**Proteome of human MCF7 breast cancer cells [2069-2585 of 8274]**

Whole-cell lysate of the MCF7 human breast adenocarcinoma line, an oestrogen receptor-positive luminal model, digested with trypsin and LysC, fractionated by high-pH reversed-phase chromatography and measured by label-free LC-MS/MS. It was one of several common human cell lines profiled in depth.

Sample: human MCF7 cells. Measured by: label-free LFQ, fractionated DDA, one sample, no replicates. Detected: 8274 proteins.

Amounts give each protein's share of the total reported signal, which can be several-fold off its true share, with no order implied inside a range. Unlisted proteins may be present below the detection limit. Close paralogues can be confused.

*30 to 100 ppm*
gene	protein_name
AAAS	Aladin
AAMP	Angio-associated migratory cell protein
AARS2	Alanine--tRNA ligase, mitochondrial
ABCC1	Multidrug resistance-associated protein 1
ABHD12	Lysophosphatidylserine lipase ABHD12
ABI1	Abl interactor 1
ACADSB	Short/branched chain specific acyl-CoA dehydrogenase, mitochondrial
ACAP2	Arf-GAP with coiled-coil, ANK repeat and PH domain-containing protein 2
ACO1	Cytoplasmic aconitate hydratase
ACOT1	Acyl-coenzyme A thioesterase 1
ACOT9	Acyl-coenzyme A thioesterase 9, mitochondrial
ACSL1	Long-chain-fatty-acid--CoA ligase 1
ACY1	Aminoacylase-1
ADA	Adenosine deaminase
ADIRF	Adipogenesis regulatory factor
ADPRS	ADP-ribosylhydrolase ARH3
ADRM1	Proteasomal ubiquitin receptor ADRM1
AGL	Glycogen debranching enzyme
AIF1L	Allograft inflammatory factor 1-like
AK6	Adenylate kinase isoenzyme 6
AKAP1	A-kinase anchor protein 1, mitochondrial
AKAP8	A-kinase anchor protein 8
AKAP8L	A-kinase anchor protein 8-like
ALAD	Delta-aminolevulinic acid dehydratase
ALDH5A1	Succinate-semialdehyde dehydrogenase, mitochondrial
ALG1	Chitobiosyldiphosphodolichol beta-mannosyltransferase
ANAPC1	Anaphase-promoting complex subunit 1
ANXA3	Annexin A3
AP1S1	AP-1 complex subunit sigma-1A
ARHGAP17	Rho GTPase-activating protein 17
ARHGAP35	Rho GTPase-activating protein 35
ARHGEF2	Rho guanine nucleotide exchange factor 2
ARIH1	E3 ubiquitin-protein ligase ARIH1
ARL1	ADP-ribosylation factor-like protein 1
ARL6IP5	PRA1 family protein 3
ARPC1B	Actin-related protein 2/3 complex subunit 1B
ASAH1	ceramidase
ASH2L	Set1/Ash2 histone methyltransferase complex subunit ASH2
ASL	Argininosuccinate lyase
ASPSCR1	Tether containing UBX domain for GLUT4
ATAD1	Outer mitochondrial transmembrane helix translocase
ATG3	Ubiquitin-like-conjugating enzyme ATG3
ATOX1	Copper transport protein ATOX1
ATP5MK	ATP synthase F(0) complex subunit k, mitochondrial
ATRX	Transcriptional regulator ATRX
B2M	Beta-2-microglobulin
B3KTS4	cDNA FLJ38665 fis, clone HLUNG2003378, highly similar to Rho guanine nucleotide exchange factor 16
BAIAP2	BAR/IMD domain-containing adapter protein 2
BCAR1	Breast cancer anti-estrogen resistance protein 1
BCAS1	Breast carcinoma-amplified sequence 1
BICD2	Protein bicaudal D homolog 2
BIRC6	Dual E2 ubiquitin-conjugating enzyme/E3 ubiquitin-protein ligase BIRC6
BNIP1	Vesicle transport protein SEC20
BOD1L1	Biorientation of chromosomes in cell division protein 1-like 1
BOLA1	BolA-like protein 1
BRAT1	Integrator complex assembly factor BRAT1
C11orf68	UPF0696 protein C11orf68
C11orf98	Uncharacterized protein C11orf98
C9orf78	Splicing factor C9orf78
CALML5	Calmodulin-like protein 5
CAMSAP1	Calmodulin-regulated spectrin-associated protein 1
CASK	Peripheral plasma membrane protein CASK
CBFB	
CCDC88C	Protein Daple
CCS	Copper chaperone for superoxide dismutase
CCZ1/CCZ1B	Vacuolar fusion protein CCZ1 homolog
CD2BP2	CD2 antigen cytoplasmic tail-binding protein 2
CDC42BPG	Serine/threonine-protein kinase MRCK gamma
CDK2	Cyclin-dependent kinase 2
CDK5	Cyclin-dependent kinase 5
CHAMP1	Chromosome alignment-maintaining phosphoprotein 1
CHD1	Chromodomain-helicase-DNA-binding protein 1
CHD8	Chromodomain-helicase-DNA-binding protein 8
CHMP1A	Charged multivesicular body protein 1a
CHP1	Calcineurin B homologous protein 1
CHTF18	Chromosome transmission fidelity protein 18 homolog
CISD1	CDGSH iron-sulfur domain-containing protein 1
CLASP1	CLIP-associating protein 1
CLDN3	Claudin-3
CNP	2',3'-cyclic-nucleotide 3'-phosphodiesterase
COASY	Bifunctional coenzyme A synthase
COG2	Conserved oligomeric Golgi complex subunit 2
COG4	Conserved oligomeric Golgi complex subunit 4
COG5	Conserved oligomeric Golgi complex subunit 5
COG6	Conserved oligomeric Golgi complex subunit 6
COG7	Conserved oligomeric Golgi complex subunit 7
COPS6	COP9 signalosome complex subunit 6
COPS8	COP9 signalosome complex subunit 8
CPT2	Carnitine O-palmitoyltransferase 2, mitochondrial
CSTF2T	Cleavage stimulation factor subunit 2 tau variant
CTBP2	C-terminal-binding protein 2
CTPS2	CTP synthase 2
CTR9	RNA polymerase-associated protein CTR9 homolog
CTSC	Dipeptidyl peptidase 1
CWC27	Spliceosome-associated protein CWC27 homolog
CYP51A1	Lanosterol 14-alpha demethylase
CZIB	CXXC motif containing zinc binding protein
DAP	Death-associated protein 1
DARS2	Aspartate--tRNA ligase, mitochondrial
DAZAP1/MEF2D fusion	DAZAP1/MEF2D fusion protein
DBR1	Lariat debranching enzyme
DDI2	Protein DDI1 homolog 2
DDRGK1	DDRGK domain-containing protein 1
DDX31	ATP-dependent DNA helicase DDX31
DDX50	ATP-dependent RNA helicase DDX50
DHPS	Deoxyhypusine synthase
DHRS4/DHRS4L2	Dehydrogenase/reductase SDR family member 4
DHRS7	Dehydrogenase/reductase SDR family member 7
DHX16	Pre-mRNA-splicing factor ATP-dependent RNA helicase DHX16
DICER1	Endoribonuclease Dicer
DIMT1	Dimethyladenosine transferase
DIP2B	Disco-interacting protein 2 homolog B
DNAJA4	DnaJ homolog subfamily A member 4
DNAJB12	DnaJ homolog subfamily B member 12
DNAJC3	DnaJ homolog subfamily C member 3
DNTTIP2	Deoxynucleotidyltransferase terminal-interacting protein 2
DOCK7	Dedicator of cytokinesis protein 7
DPP7	Dipeptidyl peptidase 2
DPY30	Protein dpy-30 homolog
EARS2	Nondiscriminating glutamyl-tRNA synthetase EARS2, mitochondrial
EDC3	Enhancer of mRNA-decapping protein 3
EEF2K	Eukaryotic elongation factor 2 kinase
EFL1	Elongation factor-like GTPase 1
EHMT1	Histone-lysine N-methyltransferase EHMT1
EIF2B1	Translation initiation factor eIF2B subunit alpha
EIF2B3	Translation initiation factor eIF2B subunit gamma
EIF2B4	Translation initiation factor eIF2B subunit delta
EIF4A2	Eukaryotic initiation factor 4A-II
EIF4G3	Eukaryotic translation initiation factor 4 gamma 3
EMG1	Ribosomal RNA small subunit methyltransferase NEP1
ENAH	Protein enabled homolog
EPB41L1	Band 4.1-like protein 1
EPB41L5	Band 4.1-like protein 5
EPS15	Epidermal growth factor receptor substrate 15
ERC1	ELKS/Rab6-interacting/CAST family member 1
ERCC6L	DNA excision repair protein ERCC-6-like
ESF1	ESF1 homolog
EXOC7	Exocyst complex component 7
EXOSC6	Exosome complex component MTR3
F11R	Junctional adhesion molecule A
FAH	Fumarylacetoacetase
FAM3C	Protein FAM3C
FAM91A1	Protein FAM91A1
FAM98A	Protein FAM98A
FAR1	Fatty acyl-CoA reductase 1
FBLL1	RNA 2'-O-methyltransferase FBLL1
FBXO22	F-box only protein 22
FECH	Ferrochelatase, mitochondrial
FIP1L1	Pre-mRNA 3'-end-processing factor FIP1
FKBP9	Peptidyl-prolyl cis-trans isomerase FKBP9
FLAD1	FAD synthase
FMR1	Fragile X messenger ribonucleoprotein 1
FOXA1	Hepatocyte nuclear factor 3-alpha
GALNT2	Polypeptide N-acetylgalactosaminyltransferase 2
GALNT6	Polypeptide N-acetylgalactosaminyltransferase 6
GALNT7	N-acetylgalactosaminyltransferase 7
GAR1	H/ACA ribonucleoprotein complex subunit 1
GBA1	Lysosomal acid glucosylceramidase
GCLC	Glutamate--cysteine ligase catalytic subunit
GDPD3	Lysophospholipase D GDPD3
GNA13	Guanine nucleotide-binding protein subunit alpha-13
GNAI3	Guanine nucleotide-binding protein G(i) subunit alpha-3
GNB1	Guanine nucleotide-binding protein G(I)/G(S)/G(T) subunit beta-1
GNG5	Guanine nucleotide-binding protein G(I)/G(S)/G(O) subunit gamma-5
GNPDA1	Glucosamine-6-phosphate deaminase 1
GNS	N-acetylglucosamine-6-sulfatase
GPATCH4	G patch domain-containing protein 4
GREB1	Protein GREB1
GRK2	Beta-adrenergic receptor kinase 1
GSK3B	Glycogen synthase kinase-3 beta
GTF2F1	General transcription factor IIF subunit 1
GTF3C3	General transcription factor 3C polypeptide 3
H1-4	Histone H1.4
HAT1	Histone acetyltransferase type B catalytic subunit
HDHD3	Haloacid dehalogenase-like hydrolase domain-containing protein 3
HEXIM1	Protein HEXIM1
HGH1	Protein HGH1 homolog
HOOK1	Protein Hook homolog 1
HRAS	GTPase HRas
HSPA14	Heat shock 70 kDa protein 14
HSPA2	Heat shock-related 70 kDa protein 2
HTATIP2	Protein HTATIP2
HYPK	Huntingtin-interacting protein K
IDH3G	Isocitrate dehydrogenase [NAD] subunit gamma, mitochondrial
IGBP1	Immunoglobulin-binding protein 1
IGSF3	Immunoglobulin superfamily member 3
ILKAP	Integrin-linked kinase-associated serine/threonine phosphatase 2C
IMMT	MICOS complex subunit MIC60
IMP4	U3 small nucleolar ribonucleoprotein protein IMP4
INPPL1	Phosphatidylinositol 3,4,5-trisphosphate 5-phosphatase 2
INTS13	Integrator complex subunit 13
IQGAP3	Ras GTPase-activating-like protein IQGAP3
IRF2BPL	Probable E3 ubiquitin-protein ligase IRF2BPL
ITGA3	Integrin alpha-3
ITPK1	Inositol-tetrakisphosphate 1-kinase
JUNB	Transcription factor JunB
KIAA1033	KIAA1033 protein
KIF11	Kinesin-like protein KIF11
KIFBP	KIF-binding protein
KMT2A	Histone-lysine N-methyltransferase 2A
KPNA3	Importin subunit alpha-4
KPNA6	Importin subunit alpha-7
KRT10	Keratin, type I cytoskeletal 10
L1CAM	Neural cell adhesion molecule L1
LAMB1	Laminin subunit beta-1
LAMTOR3	Ragulator complex protein LAMTOR3
LANCL1	Glutathione S-transferase LANCL1
LARP7	La-related protein 7
LEMD3	Inner nuclear membrane protein Man1
LGALS3BP	Galectin-3-binding protein
LIG1	DNA ligase 1
LIMK2	Protein phosphatase 1 regulatory subunit 14
LIN7C	Protein lin-7 homolog C
LLPH	Protein LLP homolog
LMO7	LIM domain 7
LNPK	Endoplasmic reticulum junction formation protein lunapark
LRSAM1	E3 ubiquitin-protein ligase LRSAM1
LSM2	U6 snRNA-associated Sm-like protein LSm2
LSM3	U6 snRNA-associated Sm-like protein LSm3
LSM4	U6 snRNA-associated Sm-like protein LSm4
LSM6	U6 snRNA-associated Sm-like protein LSm6
LSS	Lanosterol synthase
MAD1L1	Mitotic spindle assembly checkpoint protein MAD1
MAN2A1	Alpha-mannosidase 2
MAP2K1	Dual specificity mitogen-activated protein kinase kinase 1
MAPK14	Mitogen-activated protein kinase 14
MBNL1	Muscleblind-like protein 1
MBOAT7	Membrane-bound acylglycerophosphatidylinositol O-acyltransferase MBOAT7
MCCC1	Methylcrotonoyl-CoA carboxylase subunit alpha, mitochondrial
MEMO1	Protein MEMO1
MGST1	Microsomal glutathione S-transferase 1
MIA2	Melanoma inhibitory activity protein 2
MIPEP	Mitochondrial intermediate peptidase
MIX23	Protein MIX23
MMAB	Corrinoid adenosyltransferase MMAB
MON2	Protein MON2 homolog
MORF4L1	Mortality factor 4-like protein 1
MPST	3-mercaptopyruvate sulfurtransferase
MRPL15	Large ribosomal subunit protein uL15m
MRPL16	Large ribosomal subunit protein uL16m
MRPL17	Large ribosomal subunit protein bL17m
MRPL24	Large ribosomal subunit protein uL24m
MRPL4	Large ribosomal subunit protein uL4m
MRPL42	Large ribosomal subunit protein mL42
MRPL44	Large ribosomal subunit protein mL44
MRPL46	Large ribosomal subunit protein mL46
MRPL47	Large ribosomal subunit protein uL29m
MRPL49	Large ribosomal subunit protein mL49
MRPL50	Large ribosomal subunit protein mL50
MRPL53	Large ribosomal subunit protein mL53
MRPL9	Large ribosomal subunit protein bL9m
MRPS18B	Small ribosomal subunit protein mS40
MRPS25	Small ribosomal subunit protein mS25
MRPS31	Small ribosomal subunit protein mS31
MRPS35	Small ribosomal subunit protein mS35
MRRF	Ribosome-recycling factor, mitochondrial
MT-CYB	Cytochrome b
MTOR	Serine/threonine-protein kinase mTOR
MTX2	Metaxin-2
MUC1	Mucin-1
MYO5A	Unconventional myosin-Va
NAA25	N-alpha-acetyltransferase 25, NatB auxiliary subunit
NACC1	Nucleus accumbens-associated protein 1
NAGLU	Alpha-N-acetylglucosaminidase
NAPG	Gamma-soluble NSF attachment protein
NDRG3	Protein NDRG3
NDUFA12	NADH dehydrogenase [ubiquinone] 1 alpha subcomplex subunit 12
NDUFA2	NADH dehydrogenase [ubiquinone] 1 alpha subcomplex subunit 2
NDUFB5	NADH dehydrogenase [ubiquinone] 1 beta subcomplex subunit 5, mitochondrial
NDUFB9	NADH dehydrogenase [ubiquinone] 1 beta subcomplex subunit 9
NDUFS4	NADH dehydrogenase [ubiquinone] iron-sulfur protein 4, mitochondrial
NDUFS5	NADH dehydrogenase [ubiquinone] iron-sulfur protein 5
NDUFS6	NADH dehydrogenase [ubiquinone] iron-sulfur protein 6, mitochondrial
NDUFS8	NADH dehydrogenase [ubiquinone] iron-sulfur protein 8, mitochondrial
NELFCD	Negative elongation factor C/D
NEMF	Ribosome quality control complex subunit NEMF
NENF	Neudesin
NFKB2	Nuclear factor NF-kappa-B p100 subunit
NFS1	Cysteine desulfurase
NHP2	H/ACA ribonucleoprotein complex subunit 2
NIF3L1	NIF3-like protein 1
NIP7	60S ribosome subunit biogenesis protein NIP7 homolog
NOB1	RNA-binding protein NOB1
NOC4L	Nucleolar complex protein 4 homolog
NOP9	Nucleolar protein 9
NR2C2AP	Nuclear receptor 2C2-associated protein
NRAS	GTPase NRas
NSUN5	28S rRNA (cytosine-C(5))-methyltransferase
NTPCR	Cancer-related nucleoside-triphosphatase
NUDT9	ADP-ribose pyrophosphatase, mitochondrial
NUFIP2	FMR1-interacting protein NUFIP2
NUMB	Protein numb homolog
NUP188	Nucleoporin NUP188
NUP35	Nucleoporin NUP35
NUP37	Nucleoporin Nup37
NUP88	Nuclear pore complex protein Nup88
NXF1	Nuclear RNA export factor 1
OAS3	2'-5'-oligoadenylate synthase 3
OCRL	Inositol polyphosphate 5-phosphatase OCRL
OGA	Protein O-GlcNAcase
OGFOD1	Prolyl 3-hydroxylase OGFOD1
OSBPL8	Oxysterol-binding protein-related protein 8
OXA1L	Mitochondrial inner membrane protein OXA1L
P4HA2	Prolyl 4-hydroxylase subunit alpha-2
PARD3	Partitioning defective 3 homolog
PBK	Lymphokine-activated killer T-cell-originated protein kinase
PCM1	PCM1 protein
PDCL3	Phosducin-like protein 3
PDE12	2',5'-phosphodiesterase 12
PDHX	Pyruvate dehydrogenase protein X component, mitochondrial
PEA15	Astrocytic phosphoprotein PEA-15
PECI	Enoyl-CoA delta isomerase 2
PELO	Protein pelota homolog
PHPT1	14 kDa phosphohistidine phosphatase
PI4KA	Phosphatidylinositol 4-kinase alpha
PIEZO1	Piezo-type mechanosensitive ion channel component 1
PIGS	GPI-anchor transamidase component PIGS
PIN1	Peptidyl-prolyl cis-trans isomerase NIMA-interacting 1
PIP4K2C	Phosphatidylinositol 5-phosphate 4-kinase type-2 gamma
PIR	Pirin
PMVK	Phosphomevalonate kinase
PODXL	Podocalyxin
POF1B	Protein POF1B
POGZ	Pogo transposable element with ZNF domain
POLD1	DNA polymerase delta catalytic subunit
POLD2	DNA polymerase delta subunit 2
POLE3	DNA polymerase epsilon subunit 3
POLR1D	DNA-directed RNA polymerases I and III subunit RPAC2
POLR1G	DNA-directed RNA polymerase I subunit RPA34
POLRMT	DNA-directed RNA polymerase, mitochondrial
PPCS	Phosphopantothenate--cysteine ligase
PPFIA1	Liprin-alpha-1
PPIC	Peptidyl-prolyl cis-trans isomerase C
PPIE	Peptidyl-prolyl cis-trans isomerase E
PPIF	Peptidyl-prolyl cis-trans isomerase F, mitochondrial
PPIH	Peptidyl-prolyl cis-trans isomerase H
PPIL4	Peptidyl-prolyl cis-trans isomerase-like 4
PPP1R2	PPP1R2 protein
PPP1R8	Nuclear inhibitor of protein phosphatase 1
PPP2R5E	Serine/threonine-protein phosphatase 2A 56 kDa regulatory subunit epsilon isoform
PPT1	Palmitoyl-protein thioesterase 1
PPWD1	Peptidylprolyl isomerase domain and WD repeat-containing protein 1
PQBP1	Polyglutamine-binding protein 1
PREB	Guanine nucleotide-exchange factor SEC12
PRKAA1	5'-AMP-activated protein kinase catalytic subunit alpha-1
PRKCI	Protein kinase C
PRKRA	Interferon-inducible double-stranded RNA-dependent protein kinase activator A
PRMT3	Protein arginine N-methyltransferase 3
PRMT6	Protein arginine N-methyltransferase 6
PRP4K	Serine/threonine-protein kinase PRP4 homolog
PSMB6	Proteasome subunit beta type-6
PSME4	Proteasome activator complex subunit 4
PSMF1	Proteasome inhibitor PI31 subunit
PTPN12	Tyrosine-protein phosphatase non-receptor type 12
PTPN6	Tyrosine-protein phosphatase non-receptor type 6
PTPRF	Receptor-type tyrosine-protein phosphatase F
PTPRK	Protein-tyrosine-phosphatase
PTRH2	Peptidyl-tRNA hydrolase 2, mitochondrial
PTRHD1	Putative peptidyl-tRNA hydrolase PTRHD1
PUS1	tRNA pseudouridine synthase
PWP2	Periodic tryptophan protein 2 homolog
PYCR2	Pyrroline-5-carboxylate reductase 2
QSOX2	Sulfhydryl oxidase 2
QTRT2	Queuine tRNA-ribosyltransferase accessory subunit 2
RAB25	Ras-related protein Rab-25
RAB3D	Ras-related protein Rab-3D
RAB3GAP2	Rab3 GTPase-activating protein non-catalytic subunit
RAB8A	Ras-related protein Rab-8A
RABL6	Rab-like protein 6
RAD23A	UV excision repair protein RAD23 homolog A
RAI1	Retinoic acid-induced protein 1
RALB	Ras-related protein Ral-B
RANBP3	Ran-binding protein 3
RBL1	Retinoblastoma-like protein 1
RBM12B	RNA-binding protein 12B
RCL1	RNA 3'-terminal phosphate cyclase-like protein
REPS1	RalBP1-associated Eps domain-containing protein 1
RER1	Protein RER1
RFC3	Replication factor C subunit 3
RIC8A	Chaperone Ric-8A
RIOX1	Ribosomal oxygenase 1
RMC1	Regulator of MON1-CCZ1 complex
RMDN1	Regulator of microtubule dynamics protein 1
RNMT	mRNA cap guanine-N(7) methyltransferase
ROCK1	Rho-associated protein kinase 1
RPA3	Replication protein A 14 kDa subunit
RPL26L1	Ribosomal protein uL24-like
RPL7L1	Ribosomal protein uL30-like
RPRD1B	Regulation of nuclear pre-mRNA domain-containing protein 1B
RRM2	Ribonucleoside-diphosphate reductase subunit M2
RRP7A	Ribosomal RNA-processing protein 7 homolog A
RRP9	U3 small nucleolar RNA-interacting protein 2
RSF1	Remodeling and spacing factor 1
RSU1	Ras suppressor protein 1
RTF1	RNA polymerase-associated protein RTF1 homolog
S100A4	Protein S100-A4
SAFB2	Scaffold attachment factor B2
SAP18	Histone deacetylase complex subunit SAP18
SAR1B	Small COPII coat GTPase SAR1B
SCAF4	SR-related and CTD-associated factor 4
SCAF8	SR-related and CTD-associated factor 8
SCAMP1	Secretory carrier-associated membrane protein 1
SCO1	Protein SCO1 homolog, mitochondrial
SDAD1	Protein SDA1 homolog
SEC11A	Signal peptidase complex catalytic subunit SEC11A
SEC24A	Protein transport protein Sec24A
SEC62	Translocation protein SEC62
SETD7	Histone-lysine N-methyltransferase SETD7
SF3B4	Splicing factor 3B subunit 4
SGPL1	Sphingosine-1-phosphate lyase 1
SHC1	SHC-transforming protein 1
SIL1	Nucleotide exchange factor SIL1
SKIC3	Superkiller complex protein 3
SKIV2L	Superkiller complex protein 2
SLC44A2	Choline transporter-like protein
SLC7A2	Cationic amino acid transporter 2
SMAP	Small acidic protein
SMARCE1	SWI/SNF-related matrix-associated actin-dependent regulator of chromatin subfamily E member 1
SMG1	Serine/threonine-protein kinase SMG1
SMPD4	
SNRPE	Small nuclear ribonucleoprotein E
SPCS3	Signal peptidase complex subunit 3
SPOUT1	28S rRNA (uridine-N(3))-methyltransferase
SPTLC2	Serine palmitoyltransferase 2
SQOR	Sulfide:quinone oxidoreductase, mitochondrial
SRA1	Steroid receptor RNA activator 1
SRPK2	SRSF protein kinase 2
SRSF11	Serine/arginine-rich splicing factor 11
SSH3	Protein phosphatase Slingshot homolog 3
STAM	Signal transducing adapter molecule 1
STAMBP	STAM-binding protein
STAT2	Signal transducer and activator of transcription 2
STK10	Serine/threonine-protein kinase 10
STRN3	Striatin-3
STX4	Syntaxin-4
STX5	Syntaxin-5
STX7	Syntaxin-7
SUGP2	SURP and G-patch domain-containing protein 2
SULT1A3/SULT1A4	Sulfotransferase 1A3
SULT2B1	Sulfotransferase 2B1
SUMF2	Inactive C-alpha-formylglycine-generating enzyme 2
SUPV3L1	ATP-dependent RNA helicase SUPV3L1, mitochondrial
SURF4	Surfeit locus protein 4
SVIL	Supervillin
SYNE1	Nesprin-1
SYNJ2BP	Synaptojanin-2-binding protein
TACO1	Translational activator of cytochrome c oxidase 1
TCAF1	TRPM8 channel-associated factor 1
TCEAL3/TCEAL6	Transcription elongation factor A protein-like 3
TFAP2C	Transcription factor AP-2 gamma
THOC1	THO complex subunit 1
THOC5	THO complex subunit 5
THOC6	THO complex subunit 6
THUMPD3	tRNA (guanine(6)-N(2))-methyltransferase THUMP3
TIGAR	Fructose-2,6-bisphosphatase TIGAR
TIMM10	Mitochondrial import inner membrane translocase subunit Tim10
TIPRL	TIP41-like protein
TK1	Thymidine kinase, cytosolic
TMED5	Transmembrane emp24 domain-containing protein 5
TMED7	Transmembrane emp24 domain-containing protein 7
TMEM165	Putative divalent cation/proton antiporter TMEM165
TMEM33	Transmembrane protein 33
TNPO2	Transportin-2
TPBG	Trophoblast glycoprotein
TRA2A	Transformer-2 protein homolog alpha
TRAPPC3	Trafficking protein particle complex subunit 3
TRMT1	tRNA (guanine(26)-N(2))-dimethyltransferase
TSC22D4	TSC22 domain family protein 4
TUBA1A	Tubulin alpha-1A chain
TUBGCP2	Gamma-tubulin complex component 2
TXNRD2	Thioredoxin reductase 2, mitochondrial
UAP1	UDP-N-acetylhexosamine pyrophosphorylase
UBA5	Ubiquitin-like modifier-activating enzyme 5
UBE2L3	Ubiquitin-conjugating enzyme E2 L3
UBE2T	Ubiquitin-conjugating enzyme E2 T
UBL4A	Ubiquitin-like protein 4A
UBR7	Putative E3 ubiquitin-protein ligase UBR7
UFC1	Ubiquitin-fold modifier-conjugating enzyme 1
UNC13D	Protein unc-13 homolog D
URB1	Nucleolar pre-ribosomal-associated protein 1
UROD	Uroporphyrinogen decarboxylase
USP47	Ubiquitin carboxyl-terminal hydrolase 47
UTP3	Something about silencing protein 10
UTP4	U3 small nucleolar RNA-associated protein 4 homolog
VAMP3	Vesicle-associated membrane protein 3
VANGL1	Vang-like protein 1
VAV2	Guanine nucleotide exchange factor VAV2
VMA12	Vacuolar ATPase assembly protein VMA12
VMP1	Vacuole membrane protein 1
VPS13C	Intermembrane lipid transfer protein VPS13C
VTI1B	Vesicle transport through interaction with t-SNAREs homolog 1B
WASHC5	WASH complex subunit 5
WBP2	WW domain binding protein 2
WDR44	WD repeat-containing protein 44
WDR55	WD repeat-containing protein 55
WDR75	WD repeat-containing protein 75
WIZ	WIZ zinc finger
WNK1	Serine/threonine-protein kinase WNK1
WRNIP1	ATPase WRNIP1
XAB2	Pre-mRNA-splicing factor SYF1
XPNPEP1	Xaa-Pro aminopeptidase 1
XPNPEP3	Xaa-Pro aminopeptidase 3
XRCC1	DNA repair protein XRCC1
YES1	Tyrosine-protein kinase Yes
YME1L1	ATP-dependent zinc metalloprotease YME1L1
YTHDF2	YTH domain-containing family protein 2
ZC3H11A	Zinc finger CCCH domain-containing protein 11A
ZC3H4	Zinc finger CCCH domain-containing protein 4
ZFPL1	Zinc finger protein-like 1
ZMYND8	MYND-type zinc finger-containing chromatin reader ZMYND8
ZNF185	Zinc finger protein 185
ZNF217	Zinc finger protein 217
ZNF557	Zinc finger protein 557
ZNF598	E3 ubiquitin-protein ligase ZNF598
ZPR1	Zinc finger protein ZPR1
ZRANB2	Zinc finger Ran-binding domain-containing protein 2
ZW10	Centromere/kinetochore protein zw10 homolog